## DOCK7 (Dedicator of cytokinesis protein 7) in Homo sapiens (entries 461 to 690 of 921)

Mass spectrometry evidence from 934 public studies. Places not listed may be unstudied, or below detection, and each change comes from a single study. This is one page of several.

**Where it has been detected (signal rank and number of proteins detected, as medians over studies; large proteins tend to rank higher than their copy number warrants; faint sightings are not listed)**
EOL-1 cells | #2900 of 5900 (1 study)
A375R cells | #2800 of 5600 (1 study)
AsPC-1 cells | #2700 of 5300 (2 studies, 2700 to 2800)
HT-29 cells | #3400 of 8300 (4 studies, 2300 to 4300)
LPS141 cells | #3100 of 6600 (1 study)
lung microvascular endothelial cells | #2500 of 4600 (1 study)
iPS cells | #2500 of 4300 (3 studies, 2100 to 3500)
LOUCY cells | #2300 of 3600 (1 study)
Calu-3 cells | #3300 of 7400 (2 studies, 2400 to 4100)
C-28/I2 cells | #2400 of 3800 (1 study)
Jurkat cells | #3200 of 6800 (11 studies, middle half 2200 to 3500)
BT40 cells | #2600 of 4600 (1 study)
HEL cells | #2800 of 5500 (1 study)
temporal artery | #2500 of 4200 (1 study)
H441 cells | #3400 of 7600 (3 studies, 2100 to 3600)
IMR-90 cells | #3300 of 7500 (1 study)
jejunal enteroids | #3200 of 6700 (1 study)
ovarian carcinoma | #2600 of 4400 (1 study)
NCI-H292 cells | #3000 of 6000 (1 study)
A431 cells | #3500 of 8000 (2 studies, 2800 to 4200)
breast | #3200 of 6600 (2 studies, 2200 to 4100)
VL-17A cells | #3000 of 6100 (1 study)
urinary bladder | #2600 of 4600 (1 study)
naive pluripotent stem cells | #2600 of 4300 (1 study)
peripheral blood leukemia cells | #2900 of 5600 (2 studies, 2300 to 3500)
SEM cells | #3500 of 8100 (1 study)
SK-N-BE(2)-C cells | #2700 of 4700 (1 study)
prostate cancer organoids | #3300 of 7100 (1 study)
MEG-01 cells | #3400 of 7300 (2 studies, 3200 to 3600)
SW480 cells | #3300 of 6900 (7 studies, 850 to 4700)
sperm | #2800 of 5000 (3 studies, 1700 to 3700)
induced hepatocytes | #3100 of 5900 (1 study)
HMC3 cells | #3600 of 8100 (2 studies, 3600 to 3700)
hepatocytes | #2900 of 5200 (2 studies, 2800 to 3000)
WaGa cells (Homo sapiens with Merkel cell polyomavirus) | #2600 of 4200 (1 study)
double-positive cells | #3100 of 5800 (1 study)
urothelial tumoroids | #2500 of 3800 (1 study)
RS4;11 cells | #3100 of 5800 (1 study)
ML-2 cells | #3100 of 5800 (1 study)
HCC1937 cells | #2600 of 4100 (1 study)
OPM-2 cells | #3800 of 8100 (1 study)
colon cancer cells | #3300 of 6100 (1 study)
OV231 cells | #3500 of 7200 (1 study)
SET-2 cells | #3200 of 5900 (1 study)
HEK293A cells | #2800 of 4400 (1 study)
BeWo b30 cells | #2600 of 4000 (1 study)
SK-HEP-1 cells | #2500 of 3600 (1 study)
neurons | #3200 of 5800 (1 study)
HPAF-II cells | #3000 of 4900 (1 study)
colon | #2800 of 4400 (3 studies, 2200 to 2900)
peripheral blood AML blasts | #3200 of 5500 (1 study)
SD-1 cells | #3200 of 5700 (1 study)
endothelial cells | #2800 of 4300 (1 study)
skin organoid epidermis | #3600 of 7100 (1 study)
PLB-985 cells | #3300 of 5900 (1 study)
right atrium | #3100 of 5200 (2 studies, 2700 to 3500)
KG-1a cells | #3300 of 6000 (1 study)
LS174T cells | #3000 of 4700 (2 studies, 2000 to 4000)
skeletal muscle | #3100 of 5100 (1 study)
OCI-AML2 cells | #3200 of 5200 (2 studies, 2600 to 3700)
NCI-H1975 cells | #3900 of 7900 (1 study)
breast tumor | #3000 of 4700 (4 studies, 2100 to 3200)
JeKo-1 cells | #3200 of 5500 (1 study)
brain microvascular endothelial cells | #3200 of 5300 (3 studies, 2600 to 4200)
adrenal gland | #3600 of 6900 (2 studies)
HL-60 cells | #3300 of 5700 (3 studies, 3200 to 3500)
liver | #3100 of 5100 (5 studies, 2700 to 3500)
nasal epithelium ALI culture (Homo sapiens with Severe acute respiratory syndrome coronavirus 2) | #2900 of 4300 (1 study)
nasal epithelium ALI culture | #2900 of 4300 (1 study)
PEO1 cells | #3500 of 6300 (1 study)
HMy2.C1R cells | #3900 of 7700 (1 study)
pancreas | #3500 of 6200 (3 studies, 1700 to 3900)
EA.hy926 cells | #4000 of 7900 (2 studies, 3600 to 4400)
THP-1 cells | #3500 of 5900 (1 study)
oral squamous cell carcinoma | #3100 of 4600 (1 study)
iPSC-derived midbrain dopaminergic neurons | #3800 of 6800 (2 studies, 3000 to 4500)
pluripotent stem cells | #3500 of 5600 (1 study)
blastocyst | #3500 of 5800 (1 study)
UT-7 cells | #3600 of 5900 (1 study)
K562 cells | #4000 of 7300 (13 studies, middle half 3100 to 4200)
peripheral blood mononuclear cells | #3900 of 6500 (2 studies, 3300 to 4500)
perirhinal cortex | #3400 of 4900 (1 study)
U1 cells (Homo sapiens with Human immunodeficiency virus 1) | #3900 of 6400 (1 study)
temporal cortex | #3600 of 5300 (1 study)
microglia | #4100 of 7200 (1 study)
anterior lens capsule | #3600 of 5500 (1 study)
left atrium | #3500 of 5300 (1 study)
OCI-AML5 cells | #3700 of 5900 (1 study)
2-cell embryo | #3800 of 6100 (1 study)
U-937 cells | #3800 of 6100 (2 studies, 3700 to 3900)
CD34+ hematopoietic stem/progenitor cells | #4100 of 7000 (1 study)
OCI-AML3 cells | #3900 of 6000 (1 study)
A549-ACE2 cells (Homo sapiens with Severe acute respiratory syndrome-related coronavirus) | #3800 of 5700 (1 study)
cardiac organoids | #4100 of 6600 (1 study)
MV4-11 cells | #4500 of 7400 (3 studies, 3800 to 5000)
germinal vesicle oocytes | #4100 of 6000 (1 study)
thoracic aorta | #4400 of 6800 (1 study)
lymphoma cell lines | #5300 of 9100 (1 study)
mammary xenograft tumor (Homo sapiens with Mus musculus) | #5100 of 8300 (1 study)
endothelial colony forming cells | #5200 of 8300 (1 study)
mobilized peripheral blood CD34+ cells | #5300 of 8300 (1 study)
leukemic stem/progenitor cells | #5200 of 7800 (1 study)

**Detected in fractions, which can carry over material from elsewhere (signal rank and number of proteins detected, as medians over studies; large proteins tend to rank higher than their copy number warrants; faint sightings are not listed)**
fibroblasts, organelles (Homo sapiens with Murine respirovirus) | #210 of 6700 (1 study)
fibroblasts, organelles | #230 of 6700 (1 study)
HEK293T cells, REEP5-positive ER membrane vesicles | #180 of 3700 (1 study)
retinal pigment epithelium, mitochondria-enriched fraction | #260 of 4100 (1 study)
fetal cortex cerebroids, insoluble extracellular matrix fraction | #220 of 2500 (1 study)
metastatic melanoma tissue, extracellular vesicles | #440 of 6000 (1 study)
Huh7 cells, cytoplasm | #460 of 5700 (1 study)
HEK293T cells, SEC61b-positive ER membrane vesicles | #280 of 1700 (1 study)
fibroblasts, nucleus | #580 of 6600 (1 study)
C-33 A cells, cytoplasm | #340 of 2300 (1 study)
SH-SY5Y cells, mitochondria | #400 of 3000 (1 study)
fibroblasts, nucleus (Homo sapiens with Murine respirovirus) | #610 of 6600 (1 study)
Huh7 cells, nucleus | #500 of 4200 (1 study)
HAP1 cells, nucleus | #390 of 2100 (1 study)
RPE-1 cells, cell-derived extracellular matrix | #310 of 1200 (1 study)
virions (Zaire ebolavirus with Homo sapiens) | #570 of 3300 (1 study)
fibroblasts, cytosol (Homo sapiens with Murine respirovirus) | #790 of 5900 (1 study)
HEK293T cells, microsomes | #830 of 6400 (1 study)
fibroblasts, cytosol | #810 of 6100 (1 study)
HEK293T cells, FUS droplets | #530 of 2400 (1 study)
Jurkat cells, extracellular vesicles | #760 of 4600 (1 study)
HEK293 cells, chromatin | #820 of 4500 (1 study)
breast fibroblasts, extracellular vesicles | #530 of 1900 (1 study)
iPSC-derived cortical neurons, insoluble fraction | #720 of 3200 (1 study)
fetal cortex cerebroids, soluble ECM fraction | #670 of 2800 (1 study)
HCT116 cells, nucleus | #900 of 4700 (1 study)
HBEC34-KT cells, culture medium | #1000 of 5000 (1 study)
glioblastoma cells, mitochondria-associated membranes | #1300 of 7500 (1 study)
IMR-90 cells, insoluble fraction | #1500 of 7300 (1 study)
HEK293 cells, mitochondria | #1300 of 5000 (2 studies, 720 to 1800)
RPE1 cells, chromatin | #1300 of 4600 (1 study)
NB-EBC1 cells, plasma membrane | #1300 of 5000 (1 study)
LAPC-4 cells, extracellular vesicles | #1400 of 5600 (1 study)
PC-3 cells, membranes | #1300 of 4600 (1 study)
iPSC-derived cardiac fibroblast matrix, decellularized extracellular matrix | #1600 of 5700 (1 study)
A549 cells, early endosomes (Homo sapiens with Influenza A virus) | #1800 of 7400 (1 study)
engineered vascular tissue, ECM-enriched extract (guanidine) | #2100 of 7800 (1 study)
angular gyrus, sarkosyl-insoluble fraction | #2100 of 7500 (1 study)

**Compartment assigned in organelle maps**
cytosol, including cytoskeleton (UniProt gives cell projection and axon) | HCC827 cells, NCI-H322 cells

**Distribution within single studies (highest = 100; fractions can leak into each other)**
thyroid cancer cells 100, central nervous system cancer cell lines 91, skin cancer cell lines 83, pleura cancer cell lines 80, down to haematopoietic and lymphoid cancer cell lines 36
HCC1187 cells 100, BT-549 cells 93, SK-BR-3 cells 76, HCC1954 cells 67, down to HCC1937 cells 54
hepatic stellate cells 100, liver sinusoidal endothelial cells 24, hepatocytes 19, Kupffer cells 9
foreskin fibroblasts 100, embryoid bodies 50, induced pluripotent stem cells 35
RKO cells 100, induced pluripotent stem cells 39, HT-29 cells 33
foreskin fibroblasts 100, embryoid bodies 69, embryonic stem cells 54
HEL92.1.7 cells 100, Kasumi-1 cells 61, ME-1 cells 48, SKM-1 cells 42, down to MOLM-13 cells 6
697 cells 100, ALL-PO cells 100, KARPAS-45 cells 99, SUP-B15 cells 98, down to TALL-104 cells 26
KYSE-270 cells 100, SU.86.86 cells 75, COR-L24 cells 48, TT cells 38
foreskin fibroblasts 100, embryonic stem cells 49
SK-BR-3 cells membranes 100, PNT2 cells membranes 88, Caco-2 cells membranes 25
SK-N-AS cells 100, HEK293T cells 85, CAL-33 cells 69, Jurkat cells 45
SK-MEL-147 cells 100, BLM cells 71, SK-MEL-2 cells 64, LPS141 cells 45, down to K562 cells 14
HPAC cells 100, PANC-1 cells 92, Panc 10.05 cells 77, MIA PaCa-2 cells 71, down to AsPC-1 cells 21
KURAMOCHI cells 100, A2780 cells 83, ES-2 cells 79, JHOC-5 cells 73, down to IGROV1 cells 42
MDA-MB-231 cells 100, BT-549 cells 97, MCF10A cells 35
fractions of HEK293T cells: REEP5-positive ER membrane vesicles 100, microsomes 20, whole 15
fractions of MDA-MB-231 cells: small extracellular vesicles 100, motile vesicles 95, blebbisomes 78, large extracellular vesicles 33

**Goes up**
22Rv1 prostate cancer cells vs benign RWPE-1 cells, both in MEM, in human 22Rv1 prostate cancer cells vs human RWPE-1 benign prostate epithelial cells: 3.1× (n=3)
TGS1 knockdown vs control shRNA, in human acute myeloid leukaemia cells: 1.6× (n=3)
EBV infection (2 days) vs uninfected, in primary B cells isolated from human peripheral blood and cultured: 1.4× (n=3)
EBV infection (4 days) vs uninfected, in primary B cells isolated from human peripheral blood and cultured: 2.1× (n=3)
EBV infection (7 days) vs uninfected, in primary B cells isolated from human peripheral blood and cultured: 2× (n=3)
EBV infection (14 days) vs uninfected, in primary B cells isolated from human peripheral blood and cultured: 2.4× (n=3)
EBV infection (28 days) vs uninfected, in primary B cells isolated from human peripheral blood and cultured: 2.6× (n=3)
BT-549 triple-negative breast cancer cells vs non-tumorigenic MCF-10A cells, in human BT-549 breast cancer cells vs human MCF-10A breast epithelial cells: 2.8× (n=9)
cortical organoids (IDMA medium) vs undifferentiated iPSCs, in 10-week cortical organoids differentiated from human induced pluripotent stem cells vs human induced pluripotent stem cells (UCLiOO017-A-1 line): 2.8× (n=3)
cortical organoids (BrainPhys medium) vs undifferentiated iPSCs, in 10-week cortical organoids differentiated from human induced pluripotent stem cells vs human induced pluripotent stem cells (UCLiOO017-A-1 line): 1.7× (n=3)
embryoid bodies vs iPSCs, in embryoid bodies differentiated from human hi12 iPSCs vs human hi12 induced pluripotent stem cells: 1.4× (n=3)
doxycycline-induced EWSR1-FLI1 knockdown vs untreated, in human EW-7 Ewing sarcoma cells with doxycycline-inducible EWSR1-FLI1 shRNA: 1.7× (n=3)
ATPAF1, ATPAF2 and FMC1 triple knockout vs wild type, in mitoplasts from human HEK293 cells: 1.6× (n=2)
Ngn2-induced neurons (18 days) vs hiPSCs, in human hiPSC-derived Ngn2-induced neurons vs human hiPSCs: 3.5× (n=2)
day 2 vs day 0 of neuronal differentiation, in H9 human embryonic stem cells differentiating into induced neurons by NGN2 induction: 1.5× (n=2)
day 4 vs day 0 of neuronal differentiation, in H9 human embryonic stem cells differentiating into induced neurons by NGN2 induction: 1.8× (n=2)
day 6 vs day 0 of neuronal differentiation, in H9 human embryonic stem cells differentiating into induced neurons by NGN2 induction: 2.1× (n=2)
day 8 vs day 0 of neuronal differentiation, in H9 human embryonic stem cells differentiating into induced neurons by NGN2 induction: 2.2× (n=2); this study has 2 more such comparisons
9 days of differentiation vs undifferentiated iPSCs, in human iPSC-derived NGN2-induced glial-free excitatory neurons (igNeurons) differentiated from iPSCs: 3.8× (n=3)
day 40 neurons vs undifferentiated iPSCs, in human iPSC-derived NGN2-induced glial-free excitatory neurons (igNeurons) differentiated from iPSCs: 2.3× (n=3)
day 7 of neuronal induction vs undifferentiated iPSCs, in human iPSC-derived cells carrying doxycycline-inducible NGN2, cultured feeder-free: 2.8× (n=3)
day 14 of neuronal induction vs undifferentiated iPSCs, in human iPSC-derived cells carrying doxycycline-inducible NGN2, cultured feeder-free: 2.7× (n=3)
day 17 of differentiation vs day 0, in human induced pluripotent stem cells differentiated into keratinocytes in culture: 1.7× (n=5)
day 7 of neuronal differentiation vs undifferentiated iPSCs, in human KOLF2.1J iPSCs differentiated into neurons in culture: 2.6× (n=5)
day 10 of neuronal differentiation vs undifferentiated iPSCs, in human KOLF2.1J iPSCs differentiated into neurons in culture: 2.4× (n=5)
day 14 of neuronal differentiation vs undifferentiated iPSCs, in human KOLF2.1J iPSCs differentiated into neurons in culture: 2.4× (n=5)
day 21 of neuronal differentiation vs undifferentiated iPSCs, in human KOLF2.1J iPSCs differentiated into neurons in culture: 2.3× (n=5)
day 28 of neuronal differentiation vs undifferentiated iPSCs, in human KOLF2.1J iPSCs differentiated into neurons in culture: 1.9× (n=5)
day 5 vs day 0 of doxycycline-induced NGN3 differentiation, in human NGN3-inducible iPSC-derived neurons (NGN3m line) differentiated in culture: 2.6× (n=3)
day 5 vs day 3 of doxycycline-induced NGN3 differentiation, in human NGN3-inducible iPSC-derived neurons (NGN3m line) differentiated in culture: 1.7× (n=3)
imatinib-resistant ImR vs parental K562, both drug-free, in human K562 chronic myeloid leukemia cells and their imatinib-resistant derivative ImR: 1.5× (n=4)
hepatocellular carcinoma tumor vs adjacent non-tumor tissue, in liver tissue from patients with hepatocellular carcinoma: 2.9× (n=124)
LNCaP prostate cancer cells vs benign RWPE-1 cells, both in MEM, in human LNCaP prostate cancer cells vs human RWPE-1 benign prostate epithelial cells: 2.4× (n=3)
day 15 of differentiation vs day 0, wild type, in human LUHMES cells differentiated towards neurons in culture: 2.3× (n=3)
palbociclib (7 days) vs DMSO, in serum-containing medium, in human MDA-MB-231 breast cancer cells: 1.3× (n=2)
MDA-MB-231 triple-negative breast cancer cells vs non-tumorigenic MCF-10A cells, in human MDA-MB-231 breast cancer cells vs human MCF-10A breast epithelial cells: 2.9× (n=9)
5 uM brequinar (7 days) vs DMSO, in human PaTu-8902 pancreatic cancer cells: 1.4× (n=3)
PC3 prostate cancer cells vs benign RWPE-1 cells, both in MEM, in human PC3 prostate cancer cells vs human RWPE-1 benign prostate epithelial cells: 3.2× (n=3)
8 days vs 0 min of differentiation, in human pluripotent stem cells differentiating into cerebral organoids: 1.4× (n=4)

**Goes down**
osteogenic induction for 14 days vs growth medium (day 0), mock control cells, in human ASC/TERT1 adipose-derived mesenchymal stem cells carrying an empty vector: 1.7× (n=3)
24 h after induction vs uninduced, both DMSO vehicle, in chromatin fraction of human BLaER1 cells: 2× (n=3)
DMAG-17 (3 days) vs untreated, in proliferative early-passage human IMR90 lung fibroblasts: 1.9× (n=3)
iPSC 201B7 vs parental dermal fibroblasts, in human induced pluripotent stem cells 201B7 vs human dermal fibroblasts HDF1388 in culture: 2.1× (n=3)
apical-out suspension culture vs Matrigel culture, both in differentiation medium for 6 days, in human jejunal enteroids derived from adult stem cells: 1.8× (n=4)
CTL019 CAR-T cells (3 days) vs no CAR-T cells, non-targeting control, in human JeKo-1 mantle cell lymphoma cells with CRISPR activation: 1.7× (n=3)
chronic BRAF-inhibitor resistant vs parental, both DMSO-treated, in human K029A melanoma cells: 2.2× (n=3)
ATP6V1E1 knockdown vs non-targeting control, in lysosomes isolated by Lyso-IP from human K562 CRISPRi cells (total lysosomal extract): 1.4× (n=3)
M1 polarization (LPS + IFN-gamma) vs M2 polarization (IL-4 + IL-13), in in vitro polarized macrophages derived from blood monocytes of healthy donors: 1.6× (n=3)
day 10 vs day 1 of differentiation, with IGF1, in primary human myotubes differentiated in culture from skeletal muscle myoblasts in serum-free medium: 1.7× (n=4)
retinoic acid (7 days) vs vehicle, in human SH-SY5Y neuroblastoma cells: 1.5× (n=3)
ST8Sia2 siRNA silencing vs transfection reagent alone, both infected with T. cruzi, in human SH-SY5Y neuroblastoma cells infected with Trypanosoma cruzi: 1.8× (n=3)
etoposide-resistant WERI-ETOR vs parental WERI-RB1, in human WERI-RB1 retinoblastoma cells: 1.6× (n=5)

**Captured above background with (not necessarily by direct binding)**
CAR-BirA BioID vs control construct, in streptavidin pull-downs from human 16HBE bronchial epithelial cells: 140× (n=4)
GFP-USP11(C318S) pull-down vs GFP alone, in anti-GFP pull-downs from human 293 cells: quantified only in USP11 C318S (n=3)
ARNTL pull-down vs IgG, enzalutamide-resistant 42D cells, in RIME pull-downs from human 42D enzalutamide-resistant prostate cancer cells: 36× (n=4)
HA-SARS-CoV ORF9b pull-down vs control pull-down, in anti-HA pull-downs from human A549 cells expressing HA-tagged viral proteins: 7.4× (n=4)
NCAP-GFP-His pull-down vs GFP-His alone, both after 100 µM arsenite for 1 h, in anti-His pull-downs from human A549 lung carcinoma cells transfected with GFP-His-tagged constructs: 3.2× (n=3)
CD9-TurboID vs cytosolic TurboID, 30 min biotin, in streptavidin pull-downs of biotinylated proteins from CD9-knockout human A549 lung epithelial cells: 2.5× (n=3)
CD9-TurboID vs cytosolic TurboID, 60 min biotin, in streptavidin pull-downs of biotinylated proteins from CD9-knockout human A549 lung epithelial cells: 4.1× (n=3)
CD9-TurboID vs cytosolic TurboID, 240 min biotin, in streptavidin pull-downs of biotinylated proteins from CD9-knockout human A549 lung epithelial cells: 4.9× (n=3)
PIH1D1 BioID vs EGFP BioID, with FBS, in streptavidin pull-downs of BioID-labelled proteins from human Flp-In T-REx 293 cells: 2.9× (n=3)
PIH1D1 BioID vs EGFP BioID, starvation, in streptavidin pull-downs of BioID-labelled proteins from human Flp-In T-REx 293 cells: 3.2× (n=3)
RNA1.2 sense probe vs antisense probe, in lncRNA RAP-MS pull-downs from human foreskin fibroblasts lytically infected with HCMV Toledo: quantified only in RNA1.2 sense (n=2)
RNA4.9 sense probe vs antisense probe, in lncRNA RAP-MS pull-downs from human foreskin fibroblasts lytically infected with HCMV Toledo: quantified only in RNA4.9 sense (n=2)
TurboID-PARP7 pull-down vs parental cells without TurboID, in streptavidin pull-downs of biotinylated proteins from human HAP1 cells: quantified only in TurboID-PARP7 (n=3)
FLAG-MAPK1 pull-down vs empty vector pull-down, in anti-FLAG pull-downs from human HCT116 colon cancer cells: 2.2× (n=6)
anti-p62 IP vs IgG IP, EGFP-overexpressing cells, DMSO, in immunoprecipitates from human HCT116 colon carcinoma cells: quantified only in EGFP DMSO p62 IP (n=4)
RNPS1 C-terminal deletion-TurboID vs NLS-TurboID control, in streptavidin pull-downs of biotinylated proteins from human HEK293 Flp-In T-REx cells expressing FLAG-TurboID constructs: quantified only in RNPS1 DelC (n=4)
RNPS1 RRM-TurboID vs NLS-TurboID control, in streptavidin pull-downs of biotinylated proteins from human HEK293 Flp-In T-REx cells expressing FLAG-TurboID constructs: quantified only in RNPS1 RRM (n=4)
TurboID-CFTR WT pull-down vs non-transfected cells, in streptavidin pull-downs of biotinylated proteins from human HEK293 cells: quantified only in TurboID-CFTR WT (n=4)
APEX-ABCC4 vs knockout cells without APEX construct, DMSO-treated, in streptavidin pull-downs of APEX-ABCC4 proximity labeling in ABCC4-knockout HEK293 cells: quantified only in ABCC4 DMSO (n=2)